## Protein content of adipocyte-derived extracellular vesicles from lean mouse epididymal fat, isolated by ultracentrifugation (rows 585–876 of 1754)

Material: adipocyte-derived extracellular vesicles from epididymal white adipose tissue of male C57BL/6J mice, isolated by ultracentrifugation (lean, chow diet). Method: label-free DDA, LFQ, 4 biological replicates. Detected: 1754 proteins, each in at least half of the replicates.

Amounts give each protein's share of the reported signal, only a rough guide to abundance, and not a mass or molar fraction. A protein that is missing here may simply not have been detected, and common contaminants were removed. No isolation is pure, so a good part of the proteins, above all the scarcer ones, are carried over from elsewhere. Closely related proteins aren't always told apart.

| rank | gene | accession | amount (ppm) | seen in |
| --- | --- | --- | --- | --- |
| 585 | Ivd | Q9JHI5 | 120 | 4/4 |
| 586 | Dync1h1 | Q9JHU4 | 120 | 4/4 |
| 587 | Tfg | Q9Z1A1 | 120 | 2/4 |
| 588 | Dad1 | P61804 | 120 | 4/4 |
| 589 | Smpd2 | O70572 | 120 | 4/4 |
| 590 | Rps21 | Q9CQR2 | 120 | 4/4 |
| 591 | Tgoln1/Tgoln2 | Q62313 | 120 | 4/4 |
| 592 | Slc44a1 | Q6X893 | 120 | 4/4 |
| 593 | Idh2 | P54071 | 120 | 4/4 |
| 594 | Sdf4 | Q61112 | 120 | 4/4 |
| 595 | Plin4 | O88492 | 120 | 4/4 |
| 596 | Ndufa2 | Q9CQ75 | 120 | 4/4 |
| 597 | Entpd5 | Q9WUZ9 | 120 | 4/4 |
| 598 | Ca4 | Q64444 | 120 | 4/4 |
| 599 | Cpa3 | P15089 | 120 | 4/4 |
| 600 | Eci1 | P42125 | 120 | 4/4 |
| 601 | Eef2 | P58252 | 120 | 4/4 |
| 602 | Cyp4v2 | Q9DBW0 | 110 | 4/4 |
| 603 | Ece1 | Q4PZA2 | 110 | 4/4 |
| 604 | Atp5mg | Q9CPQ8 | 110 | 4/4 |
| 605 | Ndufa6 | Q9CQZ5 | 110 | 4/4 |
| 606 | Alg9 | Q8VDI9 | 110 | 4/4 |
| 607 | Lpcat3 | Q91V01 | 110 | 4/4 |
| 608 | Ifitm3 | Q9CQW9 | 110 | 4/4 |
| 609 | Esyt2 | Q3TZZ7 | 110 | 4/4 |
| 610 | Vcan | Q62059 | 110 | 3/4 |
| 611 | Rpl34 | Q9D1R9 | 110 | 4/4 |
| 612 | Abca1 | P41233 | 110 | 4/4 |
| 613 | Cd14 | P10810 | 110 | 4/4 |
| 614 | H2-Ab1 | P14483 | 110 | 4/4 |
| 615 | Itgb5 | O70309 | 110 | 4/4 |
| 616 | Nenf | Q9CQ45 | 110 | 4/4 |
| 617 | Ech1 | O35459 | 110 | 4/4 |
| 618 | Rab11b/Rab11a | P46638 | 110 | 4/4 |
| 619 | Mia3 | Q8BI84 | 110 | 4/4 |
| 620 | Sdhb | Q9CQA3 | 110 | 4/4 |
| 621 | Tgm2 | P21981 | 110 | 4/4 |
| 622 | Erlin1 | Q91X78 | 110 | 4/4 |
| 623 | Emc7 | Q9EP72 | 110 | 4/4 |
| 624 | Zmpste24 | Q80W54 | 100 | 4/4 |
| 625 | Psmb1 | O09061 | 100 | 4/4 |
| 626 | Cnpy4 | Q8BQ47 | 100 | 4/4 |
| 627 | Atp6v1e1 | P50518 | 100 | 4/4 |
| 628 | Negr1 | Q80Z24 | 100 | 4/4 |
| 629 | Tmem254 | P0DN89 | 100 | 4/4 |
| 630 | Adrb3 | P25962 | 100 | 4/4 |
| 631 | Cisd2 | Q9CQB5 | 100 | 3/4 |
| 632 | Chmp4b | Q9D8B3 | 100 | 4/4 |
| 633 | Rps15 | P62843 | 100 | 4/4 |
| 634 | Ndufc2 | Q9CQ54 | 100 | 4/4 |
| 635 | Cd59a | O55186 | 100 | 3/4 |
| 636 | Antxr2 | Q6DFX2 | 100 | 3/4 |
| 637 | Arpc4 | P59999 | 100 | 3/4 |
| 638 | Smpdl3b | P58242 | 100 | 4/4 |
| 639 | Rcn2 | Q8BP92 | 100 | 4/4 |
| 640 | Ndufab1 | Q9CR21 | 100 | 4/4 |
| 641 | Vma21 | Q78T54 | 100 | 4/4 |
| 642 | Egfr | Q01279 | 100 | 4/4 |
| 643 | Dcn | P28654 | 100 | 4/4 |
| 644 | Hk2 | O08528 | 100 | 4/4 |
| 645 | Cox6b1 | P56391 | 100 | 4/4 |
| 646 | Psmb5 | O55234 | 100 | 4/4 |
| 647 | Abcb1a/Abcb1b | P21447 | 100 | 4/4 |
| 648 | Atp2a3 | Q64518 | 100 | 4/4 |
| 649 | Slc25a11 | Q9CR62 | 99 | 4/4 |
| 650 | Idh3a | Q9D6R2 | 99 | 4/4 |
| 651 | Rps24 | P62849 | 99 | 4/4 |
| 652 | Tm9sf1 | Q9DBU0 | 99 | 4/4 |
| 653 | Tmem120b | Q3TA38 | 99 | 4/4 |
| 654 | Arpc2 | Q9CVB6 | 98 | 4/4 |
| 655 | Itgav | P43406 | 98 | 4/4 |
| 656 | Fam3c | Q91VU0 | 98 | 4/4 |
| 657 | Myo1b | P46735 | 97 | 4/4 |
| 658 | Pura | P42669 | 97 | 4/4 |
| 659 | Oxsr1 | Q6P9R2 | 97 | 4/4 |
| 660 | H1-0 | P10922 | 97 | 4/4 |
| 661 | Rps27l | Q6ZWY3 | 96 | 4/4 |
| 662 | Wls | Q6DID7 | 96 | 4/4 |
| 663 | Acaa1a | Q921H8 | 96 | 4/4 |
| 664 | Selenof | Q9ERR7 | 96 | 3/4 |
| 665 | Ncstn | P57716 | 95 | 4/4 |
| 666 | Copb1 | Q9JIF7 | 95 | 4/4 |
| 667 | Pon1 | P52430 | 95 | 4/4 |
| 668 | Lss | Q8BLN5 | 95 | 4/4 |
| 669 | Cd180 | Q62192 | 94 | 4/4 |
| 670 | Gba1 | P17439 | 94 | 4/4 |
| 671 | Siglec1 | Q62230 | 94 | 4/4 |
| 672 | Ppic | P30412 | 94 | 3/4 |
| 673 | Sri | Q6P069 | 93 | 4/4 |
| 674 | F13a1 | Q8BH61 | 93 | 4/4 |
| 675 | Fmo5 | P97872 | 93 | 4/4 |
| 676 | Mdh1 | P14152 | 91 | 4/4 |
| 677 | Acaca | Q5SWU9 | 91 | 4/4 |
| 678 | Acad11 | Q80XL6 | 91 | 4/4 |
| 679 | Cdc42 | P60766 | 90 | 4/4 |
| 680 | Ano6 | Q6P9J9 | 90 | 4/4 |
| 681 | Adgre5 | Q9Z0M6 | 90 | 4/4 |
| 682 | Dlst | Q9D2G2 | 90 | 4/4 |
| 683 | Slc12a9 | Q99MR3 | 90 | 4/4 |
| 684 | Prdx6 | O08709 | 90 | 4/4 |
| 685 | Vcl | Q64727 | 89 | 4/4 |
| 686 | Itgb2 | P11835 | 89 | 4/4 |
| 687 | Slc1a3 | P56564 | 89 | 3/4 |
| 688 | Upk3b | Q80YF6 | 88 | 4/4 |
| 689 | Vat1 | Q62465 | 88 | 4/4 |
| 690 | Ptgs1 | P22437 | 88 | 4/4 |
| 691 | Gnai2 | P08752 | 88 | 4/4 |
| 692 | H2az2/H2az1 | Q3THW5 | 88 | 4/4 |
| 693 | Plxnb2 | B2RXS4 | 87 | 4/4 |
| 694 | Svs5 | P30933 | 87 | 3/4 |
| 695 | Gna13 | P27601 | 87 | 4/4 |
| 696 | Cept1 | Q8BGS7 | 87 | 4/4 |
| 697 | H2-K1 | P01901 | 87 | 4/4 |
| 698 | Fam241a | Q9CZL2 | 86 | 4/4 |
| 699 | Itm2b | O89051 | 86 | 4/4 |
| 700 | Cd163 | Q2VLH6 | 86 | 4/4 |
| 701 | Pm20d1 | Q8C165 | 86 | 4/4 |
| 702 | Rpl23a | P62751 | 85 | 4/4 |
| 703 | Slc38a10 | Q5I012 | 85 | 4/4 |
| 704 | Anxa13 | Q99JG3 | 85 | 4/4 |
| 705 | Prkacb/Prkaca | P68181 | 85 | 4/4 |
| 706 | Rer1 | Q9CQU3 | 85 | 4/4 |
| 707 | Cd82 | P40237 | 85 | 4/4 |
| 708 | Atp11c | Q9QZW0 | 85 | 4/4 |
| 709 | Ndufa10 | Q99LC3 | 85 | 4/4 |
| 710 | Sod3 | O09164 | 84 | 4/4 |
| 711 | Vps13c | Q8BX70 | 84 | 4/4 |
| 712 | Mme | Q61391 | 84 | 4/4 |
| 713 | Stom | P54116 | 84 | 3/4 |
| 714 | Hadh | Q61425 | 83 | 4/4 |
| 715 | Atp5me | Q06185 | 83 | 4/4 |
| 716 | Golt1b | Q9CR60 | 83 | 3/4 |
| 717 | Rcn1 | Q05186 | 83 | 4/4 |
| 718 | Aplp2 | Q06335 | 82 | 4/4 |
| 719 | Copa | Q8CIE6 | 81 | 4/4 |
| 720 | Selenbp1/Selenbp2 | P17563 | 81 | 4/4 |
| 721 | Hsp90aa1 | P07901 | 81 | 4/4 |
| 722 | Hspa9 | P38647 | 81 | 4/4 |
| 723 | Cd302 | Q9DCG2 | 80 | 4/4 |
| 724 | Nt5e | Q61503 | 80 | 4/4 |
| 725 | App | P12023 | 80 | 4/4 |
| 726 | Slc25a20 | Q9Z2Z6 | 80 | 4/4 |
| 727 | Cpt2 | P52825 | 80 | 4/4 |
| 728 | Trappc8 | E9PY51 | 80 | 4/4 |
| 729 | Actr3 | Q99JY9 | 80 | 4/4 |
| 730 | Tufm | Q8BFR5 | 80 | 4/4 |
| 731 | Lrp2 | A2ARV4 | 79 | 4/4 |
| 732 | Serpina1d | Q00897 | 79 | 4/4 |
| 733 | Jup | Q02257 | 79 | 4/4 |
| 734 | Tmx2 | Q9D710 | 78 | 4/4 |
| 735 | Gde1 | Q9JL56 | 78 | 4/4 |
| 736 | Ccdc47 | Q9D024 | 78 | 4/4 |
| 737 | Htatip2 | Q9Z2G9 | 78 | 3/4 |
| 738 | Eef1g | Q9D8N0 | 77 | 4/4 |
| 739 | Plod3 | Q9R0E1 | 77 | 4/4 |
| 740 | Ilvbl | Q8BU33 | 77 | 4/4 |
| 741 | Trappc3 | O55013 | 77 | 3/4 |
| 742 | Psmb2 | Q9R1P3 | 76 | 3/4 |
| 743 | Acadvl | P50544 | 76 | 4/4 |
| 744 | Bri3bp | Q8BXV2 | 75 | 4/4 |
| 745 | Cd151 | O35566 | 75 | 3/4 |
| 746 | Poglut3 | G5E897 | 75 | 4/4 |
| 747 | Slc44a2 | Q8BY89 | 75 | 4/4 |
| 748 | Lclat1 | Q3UN02 | 74 | 4/4 |
| 749 | Cant1 | Q8VCF1 | 74 | 4/4 |
| 750 | C1qtnf9 | Q4ZJN1 | 74 | 4/4 |
| 751 | Tpm2 | P58774 | 74 | 4/4 |
| 752 | Acadm | P45952 | 73 | 4/4 |
| 753 | Plscr3 | Q9JIZ9 | 72 | 3/4 |
| 754 | Rras2 | P62071 | 72 | 4/4 |
| 755 | Rab18 | P35293 | 72 | 4/4 |
| 756 | Mcfd2 | Q8K5B2 | 71 | 3/4 |
| 757 | Inmt | P40936 | 71 | 4/4 |
| 758 | Pccb | Q99MN9 | 71 | 4/4 |
| 759 | Slc22a3 | Q9WTW5 | 70 | 4/4 |
| 760 | Wdr1 | O88342 | 70 | 4/4 |
| 761 | Arl8b | Q9CQW2 | 70 | 4/4 |
| 762 | Samm50 | Q8BGH2 | 70 | 3/4 |
| 763 | Pygb/Pygm | Q8CI94 | 70 | 4/4 |
| 764 | Psma1 | Q9R1P4 | 69 | 4/4 |
| 765 | Gpx7 | Q99LJ6 | 68 | 4/4 |
| 766 | Vnn1 | Q9Z0K8 | 68 | 4/4 |
| 767 | Scn7a | B1AYL1 | 68 | 4/4 |
| 768 | Mtatp8 | P03930 | 67 | 2/4 |
| 769 | Opa1 | P58281 | 67 | 4/4 |
| 770 | Mfap5 | Q9QZJ6 | 67 | 4/4 |
| 771 | Dsp | E9Q557 | 67 | 4/4 |
| 772 | Tor1a | Q9ER39 | 67 | 3/4 |
| 773 | Hibadh | Q99L13 | 67 | 4/4 |
| 774 | Man1a1 | P45700 | 67 | 4/4 |
| 775 | Capn2 | O08529 | 67 | 4/4 |
| 776 | Susd2 | Q9DBX3 | 66 | 4/4 |
| 777 | Abhd6 | Q8R2Y0 | 66 | 4/4 |
| 778 | Bpnt2 | Q80V26 | 66 | 4/4 |
| 779 | Mccc1 | Q99MR8 | 66 | 4/4 |
| 780 | Agpat1 | O35083 | 65 | 3/4 |
| 781 | Ptgs2 | Q05769 | 65 | 4/4 |
| 782 | Prdx3 | P20108 | 65 | 4/4 |
| 783 | Cd200 | O54901 | 64 | 4/4 |
| 784 | Insr | P15208 | 64 | 4/4 |
| 785 | Ndufb10 | Q9DCS9 | 64 | 4/4 |
| 786 | Rab8a | P55258 | 64 | 4/4 |
| 787 | Glul | P15105 | 64 | 3/4 |
| 788 | Fut8 | Q9WTS2 | 64 | 4/4 |
| 789 | P3h1 | Q3V1T4 | 63 | 4/4 |
| 790 | Mrps22 | Q9CXW2 | 63 | 4/4 |
| 791 | Gpihbp1 | Q9D1N2 | 63 | 4/4 |
| 792 | Tmed1 | Q3V009 | 63 | 4/4 |
| 793 | Rab5b | P61021 | 63 | 4/4 |
| 794 | Pgam1 | Q9DBJ1 | 62 | 4/4 |
| 795 | Tmcc3 | Q8R310 | 62 | 4/4 |
| 796 | Sdcbp | O08992 | 62 | 4/4 |
| 797 | Clcc1 | Q99LI2 | 62 | 4/4 |
| 798 | Slc2a3 | P32037 | 62 | 3/4 |
| 799 | Lrrc17 | Q9CXD9 | 61 | 4/4 |
| 800 | Rusf1 | Q91W34 | 61 | 3/4 |
| 801 | Fcgr2 | P08101 | 61 | 4/4 |
| 802 | Plod1 | Q9R0E2 | 61 | 4/4 |
| 803 | Psma4 | Q9R1P0 | 61 | 3/4 |
| 804 | Pdhx | Q8BKZ9 | 61 | 4/4 |
| 805 | Hexb | P20060 | 61 | 4/4 |
| 806 | Suox | Q8R086 | 61 | 4/4 |
| 807 | Tusc3 | Q8BTV1 | 61 | 4/4 |
| 808 | Tmem53 | Q9D0Z3 | 61 | 4/4 |
| 809 | Rab14 | Q91V41 | 60 | 4/4 |
| 810 | Poglut1 | Q8BYB9 | 60 | 4/4 |
| 811 | Daglb | Q91WC9 | 60 | 4/4 |
| 812 | Itga3 | Q62470 | 59 | 4/4 |
| 813 | Dlat | Q8BMF4 | 59 | 3/4 |
| 814 | Gstp1/Gstp2 | P19157 | 59 | 4/4 |
| 815 | Idh1 | O88844 | 58 | 4/4 |
| 816 | Psma7 | Q9Z2U0 | 58 | 4/4 |
| 817 | Tor2a | Q8R1J9 | 58 | 3/4 |
| 818 | Dap3 | Q9ER88 | 58 | 4/4 |
| 819 | Pdha1 | P35486 | 58 | 4/4 |
| 820 | Gpc4 | P51655 | 58 | 4/4 |
| 821 | Psma6 | Q9QUM9 | 58 | 4/4 |
| 822 | Ogfod3 | Q9D136 | 57 | 4/4 |
| 823 | Vmp1 | Q99KU0 | 57 | 3/4 |
| 824 | Arl6ip5 | Q8R5J9 | 57 | 4/4 |
| 825 | Amy1 | P00687 | 57 | 4/4 |
| 826 | Ctsa | P16675 | 57 | 4/4 |
| 827 | Atp6v0a2 | P15920 | 57 | 4/4 |
| 828 | Csnk2a2 | O54833 | 56 | 4/4 |
| 829 | Retn | Q99P87 | 56 | 2/4 |
| 830 | Pdcd6ip | Q9WU78 | 56 | 4/4 |
| 831 | Crtap | Q9CYD3 | 56 | 4/4 |
| 832 | Gstz1 | Q9WVL0 | 56 | 4/4 |
| 833 | Cfl1 | P18760 | 56 | 4/4 |
| 834 | Serpina1b | P22599 | 56 | 4/4 |
| 835 | Sec22b | O08547 | 56 | 4/4 |
| 836 | Fam234a | Q8C0Z1 | 55 | 4/4 |
| 837 | Nedd4 | P46935 | 55 | 4/4 |
| 838 | Mogs | Q80UM7 | 55 | 4/4 |
| 839 | Adam10 | O35598 | 55 | 4/4 |
| 840 | Niban1 | Q3UW53 | 55 | 4/4 |
| 841 | Tpp1 | O89023 | 55 | 4/4 |
| 842 | Ndufs4 | Q9CXZ1 | 54 | 4/4 |
| 843 | Os9 | Q8K2C7 | 54 | 4/4 |
| 844 | Tor1b | Q9ER41 | 54 | 4/4 |
| 845 | Gng12 | Q9DAS9 | 54 | 4/4 |
| 846 | Ltbp4 | Q8K4G1 | 54 | 4/4 |
| 847 | Acaa2 | Q8BWT1 | 54 | 4/4 |
| 848 | Dysf | Q9ESD7 | 54 | 4/4 |
| 849 | Slc43a1 | Q8BSM7 | 54 | 4/4 |
| 850 | Myo6 | Q64331 | 53 | 4/4 |
| 851 | Rpl31 | P62900 | 53 | 2/4 |
| 852 | Pecam1 | Q08481 | 53 | 4/4 |
| 853 | Lnpk | Q7TQ95 | 53 | 4/4 |
| 854 | Comt | O88587 | 53 | 4/4 |
| 855 | Col4a2 | P08122 | 53 | 4/4 |
| 856 | Cstb | Q62426 | 52 | 3/4 |
| 857 | Tmem181a | Q3U3W2 | 52 | 4/4 |
| 858 | Acp2 | P24638 | 52 | 3/4 |
| 859 | Svs3a | F2Z472 | 52 | 3/4 |
| 860 | Vps35 | Q9EQH3 | 52 | 4/4 |
| 861 | Tenm4 | Q3UHK6 | 52 | 4/4 |
| 862 | Psmb6 | Q60692 | 52 | 4/4 |
| 863 | Dnpep | Q9Z2W0 | 52 | 3/4 |
| 864 | Cd55 | F7BP06 | 52 | 2/4 |
| 865 | Pebp1 | P70296 | 52 | 4/4 |
| 866 | Tor1aip1 | Q921T2 | 52 | 4/4 |
| 867 | Epb41l2 | O70318 | 52 | 4/4 |
| 868 | Ywhab | Q9CQV8 | 51 | 4/4 |
| 869 | Dpm3 | Q9D1Q4 | 51 | 4/4 |
| 870 | Aldh1l1 | Q8R0Y6 | 51 | 4/4 |
| 871 | Ccdc80 | Q8R2G6 | 51 | 4/4 |
| 872 | Ndufa12 | Q7TMF3 | 51 | 4/4 |
| 873 | Hint3 | Q9CPS6 | 50 | 4/4 |
| 874 | Jchain | P01592 | 50 | 3/4 |
| 875 | Chst12 | Q99LL3 | 50 | 4/4 |
| 876 | Ndufa4 | Q62425 | 50 | 3/4 |